Binding partners of the phospho-null RPAP3 S121A mutant versus wild-type RPAP3 in human HEK293T cells

RPAP3 is a PAQosome core subunit that is phosphorylated by the kinase CK2 at Ser116, Ser119 and Ser121. Replacing Ser121 with alanine prevents phosphorylation at that site. 3xFLAG-tagged S121A and wild-type RPAP3 were expressed in HEK293T cells and purified on anti-FLAG beads to compare their partners.

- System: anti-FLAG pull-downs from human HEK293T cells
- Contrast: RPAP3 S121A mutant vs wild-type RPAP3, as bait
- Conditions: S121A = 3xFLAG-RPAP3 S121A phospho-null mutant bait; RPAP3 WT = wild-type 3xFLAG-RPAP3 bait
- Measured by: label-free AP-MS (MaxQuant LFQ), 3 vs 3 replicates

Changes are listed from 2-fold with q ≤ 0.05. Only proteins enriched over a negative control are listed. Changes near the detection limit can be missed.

Of 298 proteins tested, 5 were higher and 4 lower in “S121A” than in “RPAP3 WT”.

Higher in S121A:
- SRP9 (Signal recognition particle 9 kDa protein); 4.3x, 3/3 agree
- WDR12 (Ribosome biogenesis protein WDR12); 2.3x, 3/3 agree
- NOL11 (Nucleolar protein 11); 2.2x, 3/3 agree
- RRP1B (Ribosomal RNA processing protein 1 homolog B); 2.2x, 3/3 agree
- NPM1 (Nucleophosmin); 2x, 3/3 agree

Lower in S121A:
- HSP90AB1 (Heat shock protein HSP 90-beta); 3.9x, 3/3 agree
- HSP90AA1 (Heat shock protein HSP 90-alpha); 3.1x, 3/3 agree
- CDC37 (Hsp90 co-chaperone Cdc37); 2.5x, 3/3 agree
- HSPA4 (Heat shock 70 kDa protein 4); 2.3x, 3/3 agree

The non-phosphorylatable mutant recovers more of the ribosome biogenesis factors WDR12, NOL11, RRP1B and nucleophosmin. It recovers less of HSP90-alpha and -beta, the co-chaperone CDC37 and HSPA4. The mutant bait itself was recovered at roughly half the wild-type level, which may contribute to the lower chaperone signal.